**Xenopus laevis anp32a.S Acidic leucine-rich nuclear phosphoprotein 32 family member**

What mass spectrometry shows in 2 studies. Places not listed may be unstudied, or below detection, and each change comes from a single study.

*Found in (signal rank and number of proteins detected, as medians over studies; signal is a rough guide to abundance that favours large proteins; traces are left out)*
  oocytes: no. 2600 of 5100 (1 study)

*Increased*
  Xenopus laevis A6-MCI kidney epithelial cells (inducible Multicilin); dexamethasone (48 h) vs not induced: 1.6x (n=3)
  Xenopus laevis A6-MCI kidney epithelial cells (inducible Multicilin); dexamethasone (72 h) vs not induced: 1.5x (n=3)